== Proteins in the culture medium of differentiated human HepaRG cells 1 h after a change to DMSO-containing medium (rows 1–214 of 643) ==

Differentiated human HepaRG liver cells were given fresh medium containing 1% DMSO, the solvent control for a tebufenpyrad exposure. The medium was collected after only 1 h, so it shows what the cells release shortly after a medium change.

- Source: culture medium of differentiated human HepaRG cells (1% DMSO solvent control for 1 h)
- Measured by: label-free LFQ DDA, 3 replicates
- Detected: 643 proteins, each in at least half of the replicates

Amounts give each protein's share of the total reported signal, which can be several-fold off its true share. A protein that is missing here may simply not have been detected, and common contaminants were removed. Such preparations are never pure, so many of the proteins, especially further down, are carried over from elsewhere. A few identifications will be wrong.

- Aldo-keto reductase family 1 member C1 (AKR1C1) | 2.1%
- Peptidyl-prolyl cis-trans isomerase A (PPIA) | 1.6%
- Glutathione S-transferase A2 (GSTA2) | 1.5%
- Alpha-enolase (ENO1) | 1.4%
- Actin, cytoplasmic 1 (ACTB) | 1.1%
- Aldo-keto reductase family 1 member C2 (AKR1C2) | 1%
- Large ribosomal subunit protein uL5 (RPL11) | 0.98%
- 14-3-3 protein epsilon (YWHAE) | 0.74%
- Alpha-1-acid glycoprotein 1 (ORM1) | 0.67%
- Aldehyde dehydrogenase 1A1 (ALDH1A1) | 0.62%
- Glyceraldehyde-3-phosphate dehydrogenase (GAPDH) | 0.54%
- Phosphoglycerate kinase 1 (PGK1) | 0.51%
- Peroxiredoxin-1 (PRDX1) | 0.5%
- Aldo-keto reductase family 1 member D1 (AKR1D1) | 0.49%
- All-trans-retinol dehydrogenase [NAD(+)] ADH1B (ADH1B) | 0.48%
- Elongation factor 1-alpha 1 (EEF1A1/EEF1A1P5) | 0.47%
- Aldo-keto reductase family 1 member B10 (AKR1B10) | 0.46%
- Phosphatidylethanolamine-binding protein 1 (PEBP1) | 0.44%
- Pyruvate kinase PKM (PKM) | 0.4%
- L-lactate dehydrogenase A chain (LDHA) | 0.38%
- Peroxiredoxin-6 (PRDX6) | 0.37%
- Aldo-keto reductase family 1 member C3 (AKR1C3) | 0.36%
- Prostaglandin reductase 1 (PTGR1) | 0.36%
- Transketolase (TKT) | 0.34%
- Heat shock cognate 71 kDa protein (HSPA8) | 0.34%
- Metallothionein-1X (MT1X/MT2A/MT1G) | 0.33%
- Heat shock protein HSP 90-alpha (HSP90AA1) | 0.3%
- Aldo-keto reductase family 1 member A1 (AKR1A1) | 0.3%
- Cofilin-1 (CFL1) | 0.28%
- Thymosin beta-4 (TMSB4X) | 0.27%
- Tubulin alpha-1B chain (TUBA1B) | 0.27%
- Glucose-6-phosphate isomerase (GPI) | 0.26%
- Acyl-CoA-binding protein (DBI) | 0.26%
- Fructose-bisphosphate aldolase A (ALDOA) | 0.26%
- Fatty acid-binding protein, liver (FABP1) | 0.24%
- Thioredoxin (TXN) | 0.24%
- Argininosuccinate synthase (ASS1) | 0.23%
- Macrophage migration inhibitory factor (MIF) | 0.23%
- Proteasome subunit alpha type-1 (PSMA1) | 0.22%
- Profilin-1 (PFN1) | 0.22%
- Triosephosphate isomerase (TPI1) | 0.21%
- Isocitrate dehydrogenase [NADP] cytoplasmic (IDH1) | 0.21%
- Tubulin beta chain (TUBB) | 0.19%
- Methanethiol oxidase (SELENBP1) | 0.19%
- Liver carboxylesterase 1 (CES1) | 0.18%
- Glucose-6-phosphate 1-dehydrogenase (G6PD) | 0.18%
- Parkinson disease protein 7 (PARK7) | 0.17%
- Calmodulin-3 (CALM3/CALM2/CALM1) | 0.17%
- Nicotinamide N-methyltransferase (NNMT) | 0.16%
- Tubulin beta-4B chain (TUBB4B/TUBB4A) | 0.16%
- D-dopachrome decarboxylase (DDT/DDTL) | 0.15%
- Flavin reductase (NADPH) (BLVRB) | 0.15%
- Phosphoglycerate mutase 1 (PGAM1) | 0.15%
- 14-3-3 protein zeta/delta (YWHAZ) | 0.15%
- Nucleoside diphosphate kinase B (NME2/NME2P1) | 0.15%
- Fructose-bisphosphate aldolase B (ALDOB) | 0.15%
- Cystatin-C (CST3) | 0.14%
- Malate dehydrogenase, cytoplasmic (MDH1) | 0.14%
- Complement C3 (C3) | 0.14%
- Beta-2-microglobulin (B2M) | 0.14%
- Clusterin (CLU) | 0.14%
- Heat shock protein HSP 90-beta (HSP90AB1) | 0.13%
- Fatty acid synthase (FASN) | 0.13%
- Farnesyl pyrophosphate synthase (FDPS) | 0.12%
- Dihydropyrimidinase-related protein 2 (DPYSL2) | 0.12%
- Aminoacylase-1 (ACY1) | 0.12%
- Serum amyloid A-1 protein (SAA1) | 0.12%
- Glutathione reductase, mitochondrial (GSR) | 0.12%
- Aspartate aminotransferase, cytoplasmic (GOT1) | 0.12%
- Lactoylglutathione lyase (GLO1) | 0.12%
- Heterogeneous nuclear ribonucleoprotein A1 (HNRNPA1/HNRNPA1L2) | 0.11%
- Heat shock protein beta-1 (HSPB1) | 0.11%
- Heterogeneous nuclear ribonucleoproteins A2/B1 (HNRNPA2B1) | 0.11%
- Annexin A2 (ANXA2/ANXA2P2) | 0.11%
- Elongation factor 2 (EEF2) | 0.11%
- Peroxiredoxin-2 (PRDX2) | 0.11%
- Carboxymethylenebutenolidase homolog (CMBL) | 0.11%
- 1,4-alpha-glucan-branching enzyme (GBE1) | 0.1%
- Glutaredoxin-1 (GLRX) | 0.1%
- Transaldolase (TALDO1) | 0.099%
- Translationally-controlled tumor protein (TPT1) | 0.098%
- Transgelin-2 (TAGLN2) | 0.098%
- Thioredoxin reductase 1, cytoplasmic (TXNRD1) | 0.097%
- Nicotinamide phosphoribosyltransferase (NAMPT) | 0.097%
- 6-phosphogluconate dehydrogenase, decarboxylating (PGD) | 0.097%
- Moesin (MSN) | 0.093%
- Annexin A5 (ANXA5) | 0.093%
- 2-iminobutanoate/2-iminopropanoate deaminase (RIDA) | 0.09%
- Metalloproteinase inhibitor 1 (TIMP1) | 0.089%
- Alpha-actinin-4 (ACTN4) | 0.088%
- Thioredoxin domain-containing protein 17 (TXNDC17) | 0.087%
- Heat shock 70 kDa protein 1A (HSPA1A/HSPA1B) | 0.087%
- Glutathione S-transferase omega-1 (GSTO1) | 0.086%
- Malate dehydrogenase, mitochondrial (MDH2) | 0.086%
- Histone H2B type 1-L (H2BC13/H2BC9/H2BC15/…) | 0.084%
- S-adenosylmethionine synthase isoform type-1 (MAT1A) | 0.083%
- UDP-glucose 6-dehydrogenase (UGDH) | 0.083%
- Parathymosin (PTMS) | 0.082%
- ATP synthase F(1) complex subunit beta, mitochondrial (ATP5F1B) | 0.081%
- Adenosine 5'-monophosphoramidase HINT1 (HINT1) | 0.081%
- Eukaryotic initiation factor 4A-I (EIF4A1) | 0.08%
- Alpha-1-acid glycoprotein 2 (ORM2) | 0.08%
- GTP-binding nuclear protein Ran (RAN) | 0.079%
- Fumarate hydratase, mitochondrial (FH) | 0.077%
- Nucleolin (NCL) | 0.074%
- Guanine nucleotide-binding protein G(i) subunit alpha-2 (GNAI2/GNAS/GNAI3/…) | 0.074%
- Cytosolic 10-formyltetrahydrofolate dehydrogenase (ALDH1L1) | 0.073%
- SH3 domain-binding glutamic acid-rich-like protein 3 (SH3BGRL3) | 0.071%
- Keratin, type I cytoskeletal 18 (KRT18) | 0.071%
- Ubiquitin-ribosomal protein eS31 fusion protein (RPS27A/UBC/UBB/…) | 0.071%
- Tropomyosin alpha-3 chain (TPM3/TPM4) | 0.07%
- 4-hydroxyphenylpyruvate dioxygenase (HPD) | 0.069%
- 14-3-3 protein gamma (YWHAG) | 0.069%
- Aldehyde dehydrogenase, dimeric NADP-preferring (ALDH3A1) | 0.068%
- Neuroblast differentiation-associated protein AHNAK (AHNAK) | 0.067%
- Large ribosomal subunit protein eL18 (RPL18) | 0.066%
- Argininosuccinate lyase (ASL) | 0.066%
- Elongation factor 1-gamma (EEF1G) | 0.066%
- Plectin (PLEC) | 0.066%
- Small ribosomal subunit protein eS12 (RPS12) | 0.066%
- Fibronectin (FN1) | 0.066%
- Alcohol dehydrogenase class-3 (ADH5) | 0.065%
- Angiotensinogen (AGT) | 0.064%
- Cystatin-B (CSTB) | 0.063%
- Adenosylhomocysteinase (AHCY) | 0.063%
- Heterogeneous nuclear ribonucleoprotein K (HNRNPK) | 0.063%
- Phosphoglucomutase-1 (PGM1) | 0.062%
- Myosin light polypeptide 6 (MYL6) | 0.062%
- S-formylglutathione hydrolase (ESD) | 0.062%
- Aldehyde oxidase (AOX1) | 0.061%
- Peptidyl-prolyl cis-trans isomerase FKBP5 (FKBP5) | 0.061%
- Eukaryotic translation initiation factor 5A-1 (EIF5A) | 0.06%
- Long-chain-fatty-acid--CoA ligase 1 (ACSL1) | 0.06%
- Xaa-Pro dipeptidase (PEPD) | 0.059%
- Clathrin heavy chain 1 (CLTC) | 0.059%
- Elongation factor 1-beta (EEF1B2) | 0.058%
- L-xylulose reductase (DCXR) | 0.058%
- Nucleophosmin (NPM1) | 0.057%
- Large ribosomal subunit protein P2 (RPLP2) | 0.057%
- Destrin (DSTN) | 0.056%
- 4-trimethylaminobutyraldehyde dehydrogenase (ALDH9A1) | 0.056%
- Cathepsin D (CTSD) | 0.055%
- EH domain-containing protein 2 (EHD2) | 0.055%
- Rab GDP dissociation inhibitor beta (GDI2) | 0.055%
- Tubulin alpha-4A chain (TUBA4A) | 0.055%
- Small ribosomal subunit protein RACK1 (RACK1) | 0.055%
- Transitional endoplasmic reticulum ATPase (VCP) | 0.055%
- Small ribosomal subunit protein eS8 (RPS8) | 0.055%
- G antigen 13 (GAGE13/GAGE2D/GAGE2A/…) | 0.055%
- UMP-CMP kinase (CMPK1) | 0.054%
- Plasma protease C1 inhibitor (SERPING1) | 0.054%
- Sulfotransferase 1A1 (SULT1A1/SULT1A2) | 0.053%
- Large ribosomal subunit protein uL18 (RPL5) | 0.052%
- Aldo-keto reductase family 7 member A3 (AKR7A3) | 0.05%
- Endoplasmic reticulum chaperone BiP (HSPA5) | 0.05%
- Small ribosomal subunit protein uS4 (RPS9) | 0.05%
- WD repeat-containing protein 1 (WDR1) | 0.05%
- Antileukoproteinase (SLPI) | 0.05%
- Heterogeneous nuclear ribonucleoprotein D0 (HNRNPD) | 0.05%
- Prosaposin (PSAP) | 0.049%
- Ubiquitin-like modifier-activating enzyme 1 (UBA1) | 0.049%
- Proteasome subunit alpha type-6 (PSMA6) | 0.049%
- Epoxide hydrolase 1 (EPHX1) | 0.049%
- Sorbitol dehydrogenase (SORD) | 0.049%
- Small ribosomal subunit protein eS21 (RPS21) | 0.048%
- Peroxiredoxin-5, mitochondrial (PRDX5) | 0.048%
- Large ribosomal subunit protein eL34 (RPL34) | 0.048%
- 14-3-3 protein beta/alpha (YWHAB) | 0.048%
- Tubulin-specific chaperone A (TBCA) | 0.048%
- Myosin-9 (MYH9) | 0.048%
- Large ribosomal subunit protein eL27 (RPL27) | 0.048%
- Proteasome subunit alpha type-5 (PSMA5) | 0.048%
- Carbonyl reductase [NADPH] 1 (CBR1) | 0.048%
- Fumarylacetoacetase (FAH) | 0.047%
- Adenylate kinase isoenzyme 1 (AK1) | 0.047%
- Serine/threonine-protein phosphatase 2A 65 kDa regulatory subunit A alpha isoform (PPP2R1A) | 0.046%
- Histone H4 (H4C1) | 0.046%
- Large ribosomal subunit protein eL24 (RPL24) | 0.046%
- Large ribosomal subunit protein uL22 (RPL17) | 0.046%
- Large ribosomal subunit protein uL11 (RPL12) | 0.045%
- Small ribosomal subunit protein uS2 (RPSA) | 0.045%
- Protein SET (SET/SETSIP) | 0.045%
- ATP synthase F(1) complex subunit alpha, mitochondrial (ATP5F1A) | 0.045%
- Glutamine synthetase (GLUL) | 0.045%
- Large ribosomal subunit protein eL8 (RPL7A) | 0.044%
- Large ribosomal subunit protein uL2 (RPL8) | 0.044%
- Filamin-B (FLNB) | 0.044%
- Large ribosomal subunit protein uL15 (RPL27A) | 0.044%
- Leukocyte elastase inhibitor (SERPINB1) | 0.044%
- Large ribosomal subunit protein uL10 (RPLP0/RPLP0P6) | 0.043%
- Rho GDP-dissociation inhibitor 1 (ARHGDIA) | 0.043%
- Large ribosomal subunit protein eL13 (RPL13) | 0.043%
- Sulfotransferase 2A1 (SULT2A1) | 0.043%
- Large ribosomal subunit protein eL6 (RPL6) | 0.043%
- Aconitate hydratase, mitochondrial (ACO2) | 0.043%
- Large ribosomal subunit protein eL32 (RPL32) | 0.042%
- Myotrophin (MTPN) | 0.042%
- Aldehyde dehydrogenase, mitochondrial (ALDH2) | 0.042%
- 60 kDa heat shock protein, mitochondrial (HSPD1) | 0.042%
- Glyoxylate reductase/hydroxypyruvate reductase (GRHPR) | 0.041%
- UTP--glucose-1-phosphate uridylyltransferase (UGP2) | 0.041%
- Protein disulfide-isomerase (P4HB) | 0.041%
- Cytosolic non-specific dipeptidase (CNDP2) | 0.04%
- Proteasome activator complex subunit 1 (PSME1) | 0.04%
- Serine hydroxymethyltransferase, cytosolic (SHMT1) | 0.04%
- Vinculin (VCL) | 0.04%
- Small ribosomal subunit protein uS17 (RPS11) | 0.04%
- Na(+)/H(+) exchange regulatory cofactor NHE-RF1 (NHERF1) | 0.04%
- Large ribosomal subunit protein uL1 (RPL10A) | 0.039%
- Heterogeneous nuclear ribonucleoprotein H (HNRNPH1/HNRNPH2) | 0.039%
- Homogentisate 1,2-dioxygenase (HGD) | 0.039%
- Large ribosomal subunit protein uL3 (RPL3) | 0.039%
- Tubulin alpha-1C chain (TUBA1C) | 0.039%
- Small ribosomal subunit protein uS13 (RPS18) | 0.038%

The list is led by intracellular proteins such as aldo-keto reductases, cyclophilin A, glutathione S-transferase A2, alpha-enolase and beta-actin. These probably come from cell turnover or leakage, because secreted proteins have had little time to build up in the fresh medium. Alpha-1-acid glycoprotein 1 is the most prominent classic liver-secreted protein.